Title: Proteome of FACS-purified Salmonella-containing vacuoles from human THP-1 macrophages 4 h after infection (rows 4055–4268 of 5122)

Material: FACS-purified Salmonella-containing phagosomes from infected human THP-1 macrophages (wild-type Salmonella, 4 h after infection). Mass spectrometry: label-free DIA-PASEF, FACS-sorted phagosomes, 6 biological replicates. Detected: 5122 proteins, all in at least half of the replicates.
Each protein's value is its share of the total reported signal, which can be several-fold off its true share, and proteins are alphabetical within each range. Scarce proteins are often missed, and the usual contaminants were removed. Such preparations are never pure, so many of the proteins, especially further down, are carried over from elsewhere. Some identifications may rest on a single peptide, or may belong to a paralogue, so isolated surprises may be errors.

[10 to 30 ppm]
symbol	protein name	matched species	known location
aarF	Probable protein kinase UbiB	Salmonella enterica	
ABCC10	ATP-binding cassette sub-family C member 10	Homo sapiens	cell membrane and basolateral cell membrane
ACIN1	Apoptotic chromatin condensation inducer in the nucleus	Homo sapiens	nucleus and nucleoplasm
ADCY7	Adenylate cyclase type 7	Homo sapiens	membrane
AHNAK2	Protein AHNAK2	Homo sapiens	nucleus
ALAD	Delta-aminolevulinic acid dehydratase	Homo sapiens	cytoplasm and cytosol
ANKRD22	Ankyrin repeat domain-containing protein 22	Homo sapiens	
ANKRD46	Ankyrin repeat domain-containing protein 46	Homo sapiens	membrane
AP1G2	AP-1 complex subunit gamma-like 2	Homo sapiens	Golgi and cytoplasmic vesicle membrane
APH1B	Gamma-secretase subunit APH-1B	Homo sapiens	membrane
ARFGAP2	ADP-ribosylation factor GTPase-activating protein 2	Homo sapiens	cytoplasm and Golgi
argT	Lysine-arginine-ornithine-binding periplasmic protein	Salmonella enterica	
ATF6	Cyclic AMP-dependent transcription factor ATF-6 alpha	Homo sapiens	endoplasmic reticulum and Golgi
BCLAF1	Bcl-2-associated transcription factor 1	Homo sapiens	cytoplasm and nucleus
BSDC1	BSD domain-containing protein 1	Homo sapiens	
C11orf54	Ester hydrolase C11orf54	Homo sapiens	nucleus and cytoplasm
CCDC93	Coiled-coil domain-containing protein 93	Homo sapiens	early endosome
CCNK	Cyclin-K	Homo sapiens	nucleus
CD58	Lymphocyte function-associated antigen 3	Homo sapiens	cell membrane
CEP170	Centrosomal protein of 170 kDa	Homo sapiens	cytoplasm and cytoskeleton
CHST10	Carbohydrate sulfotransferase 10	Homo sapiens	Golgi
CHST14	Carbohydrate sulfotransferase 14	Homo sapiens	Golgi
CKMT1A	Creatine kinase U-type, mitochondrial	Homo sapiens	mitochondrion
CLU	Clusterin	Homo sapiens	secreted and cytoplasm
CNOT10	CCR4-NOT transcription complex subunit 10	Homo sapiens	cytoplasm and nucleus
COG2	Conserved oligomeric Golgi complex subunit 2	Homo sapiens	Golgi
COMMD3	COMM domain-containing protein 3	Homo sapiens	cytoplasm and nucleus
COQ4	Ubiquinone biosynthesis protein COQ4 homolog, mitochondrial	Homo sapiens	mitochondrion
crl	Sigma factor-binding protein Crl	Salmonella enterica	
CTBP1	C-terminal-binding protein 1	Homo sapiens	cytoplasm and nucleus
CTDSP2	Carboxy-terminal domain RNA polymerase II polypeptide A small phosphatase 2	Homo sapiens	nucleus
cydB	Cytochrome d ubiquinol oxidase subunit II	Salmonella enterica	
cydC	Cysteine/glutathione ABC transporter ATP-binding protein/permease CydC	Salmonella enterica	
dapE	Succinyl-diaminopimelate desuccinylase	Salmonella enterica	
DCTN1	Dynactin subunit 1	Homo sapiens	cytoplasm and cytoskeleton
ddlB	D-alanine--D-alanine ligase	Salmonella enterica	
DDX51	ATP-dependent RNA helicase DDX51	Homo sapiens	nucleus and nucleolus
DDX52	Probable ATP-dependent RNA helicase DDX52	Homo sapiens	nucleus and nucleolus
DGKE	Diacylglycerol kinase epsilon	Homo sapiens	membrane and cytoplasm
DIMT1	Dimethyladenosine transferase	Homo sapiens	nucleus and nucleoplasm
dlhH	Dienelactone hydrolase family protein	Salmonella enterica	
DNTTIP2	Deoxynucleotidyltransferase terminal-interacting protein 2	Homo sapiens	nucleus and nucleolus
EIF5B	Eukaryotic translation initiation factor 5B	Homo sapiens	cytoplasm
ELOB	Elongin-B	Homo sapiens	nucleus
ELOC	Elongin-C	Homo sapiens	nucleus
ELP3	Elongator complex protein 3	Homo sapiens	cytoplasm and nucleus
EMC9	ER membrane protein complex subunit 9	Homo sapiens	endoplasmic reticulum
EMILIN2	EMILIN-2	Homo sapiens	secreted and extracellular space
ENTPD6	Ectonucleoside triphosphate diphosphohydrolase 6	Homo sapiens	Golgi and secreted
EPHA7	Ephrin type-A receptor 7	Homo sapiens	cell membrane
EXOSC1	Exosome complex component CSL4	Homo sapiens	nucleus and nucleolus
FAM78A	Protein FAM78A	Homo sapiens	
FAM98A	Protein FAM98A	Homo sapiens	
FGD4	FYVE, RhoGEF and PH domain-containing protein 4	Homo sapiens	cytoplasm and cytoskeleton
fis	DNA-binding protein Fis	Salmonella enterica	
fliL	Flagellar protein FliL	Salmonella enterica	
FTSJ3	pre-rRNA 2'-O-ribose RNA methyltransferase FTSJ3	Homo sapiens	nucleus and nucleolus
FUCA2	Plasma alpha-L-fucosidase	Homo sapiens	secreted
GALNS	N-acetylgalactosamine-6-sulfatase	Homo sapiens	lysosome
GLE1	mRNA export factor GLE1	Homo sapiens	nucleus and cytoplasm
GMIP	GEM-interacting protein	Homo sapiens	
GOT1	Aspartate aminotransferase, cytoplasmic	Homo sapiens	cytoplasm
GRK2	Beta-adrenergic receptor kinase 1	Homo sapiens	cytoplasm and cell membrane
grxA	Glutaredoxin 1	Salmonella enterica	
gshB	Glutathione synthetase	Salmonella enterica	
GYG1	Glycogenin-1	Homo sapiens	cytoplasm and nucleus
HAUS4	HAUS augmin-like complex subunit 4	Homo sapiens	cytoplasm and cytoskeleton
HEATR1	HEAT repeat-containing protein 1	Homo sapiens	nucleus and nucleolus
hemM	Outer-membrane lipoprotein LolB	Salmonella enterica	
hepA	RNA polymerase-associated protein RapA	Salmonella enterica	
HERPUD2	Homocysteine-responsive endoplasmic reticulum-resident ubiquitin-like domain member 2 protein	Homo sapiens	membrane
hisG	ATP phosphoribosyltransferase	Salmonella enterica	
HMGA1	High mobility group protein HMG-I/HMG-Y	Homo sapiens	nucleus and chromosome
HNRNPR	Heterogeneous nuclear ribonucleoprotein R	Homo sapiens	nucleus and microsome
HNRNPUL2	Heterogeneous nuclear ribonucleoprotein U-like protein 2	Homo sapiens	nucleus
IFIH1	Interferon-induced helicase C domain-containing protein 1	Homo sapiens	cytoplasm and nucleus
IL17RA	Interleukin-17 receptor A	Homo sapiens	cell membrane and secreted
KIAA1191	Putative monooxygenase p33MONOX	Homo sapiens	cytoplasm
KLC1	Kinesin light chain 1	Homo sapiens	cell projection and growth cone
KLHL6	Kelch-like protein 6	Homo sapiens	
KPNA2	Importin subunit alpha-1	Homo sapiens	cytoplasm and nucleus
LAMTOR5	Ragulator complex protein LAMTOR5	Homo sapiens	lysosome and cytoplasm
LDHAL6B	L-lactate dehydrogenase A-like 6B	Homo sapiens	
LEPROTL1	Leptin receptor overlapping transcript-like 1	Homo sapiens	membrane
LILRB1	Leukocyte immunoglobulin-like receptor subfamily B member 1	Homo sapiens	cell membrane and secreted
LYPLA2	Acyl-protein thioesterase 2	Homo sapiens	cytoplasm
LYRM2	LYR motif-containing protein 2	Homo sapiens	mitochondrion
LYST	Lysosomal-trafficking regulator	Homo sapiens	cytoplasm
maf-a	7-methyl-GTP pyrophosphatase	Salmonella enterica	
MAP4	Microtubule-associated protein 4	Homo sapiens	cytoplasm and cytoskeleton
MAPK14	Mitogen-activated protein kinase 14	Homo sapiens	cytoplasm and nucleus
MAT2A	S-adenosylmethionine synthase isoform type-2	Homo sapiens	
MCM3AP	Germinal-center associated nuclear protein	Homo sapiens	nucleus and nuclear pore complex
MDN1	Midasin	Homo sapiens	nucleus and nucleolus
MFSD3	Major facilitator superfamily domain-containing protein 3	Homo sapiens	membrane
MIOS	GATOR2 complex protein MIOS	Homo sapiens	lysosome
MOB1B	MOB kinase activator 1B	Homo sapiens	cytoplasm and nucleus
MTARC2	Mitochondrial amidoxime reducing component 2	Homo sapiens	mitochondrion and peroxisome
MTREX	Exosome RNA helicase MTR4	Homo sapiens	nucleus and nucleoplasm
murE	UDP-N-acetylmuramoyl-L-alanyl-D-glutamate--2,6-diaminopimelate ligase	Salmonella enterica	
murG	UDP-N-acetylglucosamine--N-acetylmuramyl-(pentapeptide) pyrophosphoryl-undecaprenol N-acetylglucosamine transferase	Salmonella enterica	
NAAA	N-acylethanolamine-hydrolyzing acid amidase	Homo sapiens	lysosome and membrane
NCF1	Neutrophil cytosol factor 1	Homo sapiens	cytoplasm and cytosol
NCKIPSD	NCK-interacting protein with SH3 domain	Homo sapiens	nucleus
NDST2	Bifunctional heparan sulfate N-deacetylase/N-sulfotransferase 2	Homo sapiens	Golgi
NFAM1	NFAT activation molecule 1	Homo sapiens	cell membrane
NLRP2	NACHT, LRR and PYD domains-containing protein 2	Homo sapiens	cytoplasm
NMNAT3	Nicotinamide/nicotinic acid mononucleotide adenylyltransferase 3	Homo sapiens	mitochondrion
NSA2	Ribosome biogenesis protein NSA2 homolog	Homo sapiens	nucleus and nucleolus
NT5C	5'(3')-deoxyribonucleotidase, cytosolic type	Homo sapiens	cytoplasm
NUDT5	ADP-sugar pyrophosphatase	Homo sapiens	nucleus
PAG1	Phosphoprotein associated with glycosphingolipid-enriched microdomains 1	Homo sapiens	cell membrane
panB	3-methyl-2-oxobutanoate hydroxymethyltransferase	Salmonella enterica	
panD	Aspartate 1-decarboxylase	Salmonella enterica	
pcnB	Poly(A) polymerase I	Salmonella enterica	
PDCD5	Programmed cell death protein 5	Homo sapiens	
pdxH	Pyridoxine/pyridoxamine 5'-phosphate oxidase	Salmonella enterica	
PDZD8	PDZ domain-containing protein 8	Homo sapiens	endoplasmic reticulum
PEPD	Xaa-Pro dipeptidase	Homo sapiens	
phoQ	Virulence sensor histidine kinase PhoQ	Salmonella enterica	cell inner membrane
PIGN	GPI ethanolamine phosphate transferase 1	Homo sapiens	endoplasmic reticulum
PIPOX	Peroxisomal sarcosine oxidase	Homo sapiens	peroxisome
POFUT2	GDP-fucose protein O-fucosyltransferase 2	Homo sapiens	endoplasmic reticulum and Golgi
polA	DNA polymerase I	Salmonella enterica	
POP1	Ribonucleases P/MRP protein subunit POP1	Homo sapiens	nucleus and nucleolus
poxB	Pyruvate dehydrogenase [ubiquinone]	Salmonella enterica	
proC	Pyrroline-5-carboxylate reductase	Salmonella enterica	
prpB	2-methylisocitrate lyase	Salmonella enterica	
PRPF31	U4/U6 small nuclear ribonucleoprotein Prp31	Homo sapiens	nucleus and cajal body
PRPH	Peripherin	Homo sapiens	cytoplasm and cytoskeleton
PRRC2A	Protein PRRC2A	Homo sapiens	cytoplasm and nucleus
PSD4	PH and SEC7 domain-containing protein 4	Homo sapiens	cell membrane and cell projection
pspA	Bacteriophage shock protein A	Salmonella enterica	
PTPN9	Tyrosine-protein phosphatase non-receptor type 9	Homo sapiens	cytoplasm
PURA	Transcriptional activator protein Pur-alpha	Homo sapiens	nucleus
QKI	KH domain-containing RNA-binding protein QKI	Homo sapiens	nucleus and cytoplasm
RAB12	Ras-related protein Rab-12	Homo sapiens	recycling endosome membrane and lysosome
RASA1	Ras GTPase-activating protein 1	Homo sapiens	cytoplasm
RCC1	Regulator of chromosome condensation	Homo sapiens	nucleus and chromosome
rcK	Resistance to complement killing	Salmonella enterica	
rcsF	Outer membrane lipoprotein RcsF	Salmonella enterica	
RETSAT	All-trans-retinol 13,14-reductase	Homo sapiens	endoplasmic reticulum
rfaE	Bifunctional protein HldE	Salmonella enterica	
rfbI	CDP-6-deoxy-delta-3,4-glucoseen reductase	Salmonella enterica	
rfbK	Phosphomannomutase	Salmonella enterica	
ribA	GTP cyclohydrolase-2	Salmonella enterica	
RNASE2	Non-secretory ribonuclease	Homo sapiens	lysosome and cytoplasmic granule
RNF5	E3 ubiquitin-protein ligase RNF5	Homo sapiens	cell membrane and mitochondrion
rnt	Ribonuclease T	Salmonella enterica	
RPL26L1	Ribosomal protein uL24-like	Homo sapiens	
RPS4Y2	Small ribosomal subunit protein eS4, Y isoform 2	Homo sapiens	
SDR9C7	Short-chain dehydrogenase/reductase family 9C member 7	Homo sapiens	cytoplasm
SELENOK	Selenoprotein K	Homo sapiens	endoplasmic reticulum and cell membrane
SERINC3	Serine incorporator 3	Homo sapiens	cell membrane and Golgi
SERPINB8	Serpin B8	Homo sapiens	cytoplasm
SF3B6	Splicing factor 3B subunit 6	Homo sapiens	nucleus
sfbA	Lipoprotein	Salmonella enterica	
siiB	Hypothetical integral membrane protein	Salmonella enterica	
SL1344_1197	Four-helix bundle copper-binding protein	Salmonella enterica	
SL1344_1259	Fructosamine kinase family protein	Salmonella enterica	
SL1344_1263	Hypothetical outer membrane protein	Salmonella enterica	
SL1344_1780	DUF1480 family protein	Salmonella enterica	
SL1344_2752	DNA helicase	Salmonella enterica	
SLC23A2	Solute carrier family 23 member 2	Homo sapiens	cell membrane
SLC35D1	Nucleotide sugar transporter SLC35D1	Homo sapiens	endoplasmic reticulum
SLC44A2	Choline transporter-like protein 2	Homo sapiens	cell membrane and mitochondrion
SLC5A6	Sodium-dependent multivitamin transporter	Homo sapiens	cell membrane and apical cell membrane
SLC8B1	Mitochondrial sodium/calcium exchanger protein	Homo sapiens	mitochondrion
SMC2	Structural maintenance of chromosomes protein 2	Homo sapiens	nucleus and cytoplasm
smpA	Outer membrane protein assembly factor BamE	Salmonella enterica	
SMU1	WD40 repeat-containing protein SMU1	Homo sapiens	cytoplasm and nucleus
SNRNP70	U1 small nuclear ribonucleoprotein 70 kDa	Homo sapiens	nucleus and nucleoplasm
speA	Biosynthetic arginine decarboxylase	Salmonella enterica	
SRI	Sorcin	Homo sapiens	cytoplasm and sarcoplasmic reticulum membrane
ST6GAL1	Beta-galactoside alpha-2,6-sialyltransferase 1	Homo sapiens	Golgi and secreted
stbA	Plasmid stability protein	Salmonella enterica	
STMN1	Stathmin	Homo sapiens	cytoplasm and cytoskeleton
STXBP5	Syntaxin-binding protein 5	Homo sapiens	cytoplasm and cell membrane
TFG	Protein TFG	Homo sapiens	endoplasmic reticulum
THOC2	THO complex subunit 2	Homo sapiens	nucleus and cytoplasm
THOC6	THO complex subunit 6	Homo sapiens	nucleus
TMEM185B	Transmembrane protein 185B	Homo sapiens	membrane
TMEM63B	Mechanosensitive cation channel TMEM63B	Homo sapiens	cell membrane and endoplasmic reticulum
TNFAIP3	Tumor necrosis factor alpha-induced protein 3	Homo sapiens	cytoplasm and nucleus
TNFRSF21	Tumor necrosis factor receptor superfamily member 21	Homo sapiens	cell membrane
TNS3	Tensin-3	Homo sapiens	cell junction and focal adhesion
tolQ	Tol-Pal system protein TolQ	Salmonella enterica	
TPM4	Tropomyosin alpha-4 chain	Homo sapiens	cytoplasm and cytoskeleton
TUBGCP3	Gamma-tubulin complex component 3	Homo sapiens	cytoplasm and cytoskeleton
tyrS	Tyrosine--tRNA ligase	Salmonella enterica	
UPF2	Regulator of nonsense transcripts 2	Homo sapiens	cytoplasm and perinuclear region
USP14	Ubiquitin carboxyl-terminal hydrolase 14	Homo sapiens	cytoplasm and cell membrane
USP2	Ubiquitin carboxyl-terminal hydrolase 2	Homo sapiens	cytoplasm and perinuclear region
UTP18	U3 small nucleolar RNA-associated protein 18 homolog	Homo sapiens	nucleus and nucleolus
uvrA	UvrABC system protein A	Salmonella enterica	
VPS26B	Vacuolar protein sorting-associated protein 26B	Homo sapiens	cytoplasm and membrane
VRK3	Serine/threonine-protein kinase VRK3	Homo sapiens	nucleus and cytoplasm
WDR81	WD repeat-containing protein 81	Homo sapiens	early endosome membrane and late endosome membrane
WNK1	Serine/threonine-protein kinase WNK1	Homo sapiens	cytoplasm and nucleus
xthA	Exodeoxyribonuclease III	Salmonella enterica	
ybiS	Hypothetical exported protein	Salmonella enterica	
ydcG	Glucans biosynthesis protein D	Salmonella enterica	
ydeW	Transcriptional regulator LsrR	Salmonella enterica	
yeaY	Inner or outer membrane protein	Salmonella enterica	
yedD	Hypothetical lipoprotein	Salmonella enterica	
YES1	Tyrosine-protein kinase Yes	Homo sapiens	cell membrane and cytoplasm
yfdZ	Alanine transaminase	Salmonella enterica	
ygiC	Glutathionylspermidine synthase family protein	Salmonella enterica	
ygiW	Possible exported protein	Salmonella enterica	
YIF1A	Protein YIF1A	Homo sapiens	endoplasmic reticulum and Golgi
ynhG	Hypothetical exported protein	Salmonella enterica	
yqjH	Siderophore-interacting protein	Salmonella enterica	
yrdA	Gamma carbonic anhydrase family protein	Salmonella enterica	
ZDHHC21	Palmitoyltransferase ZDHHC21	Homo sapiens	Golgi and cell membrane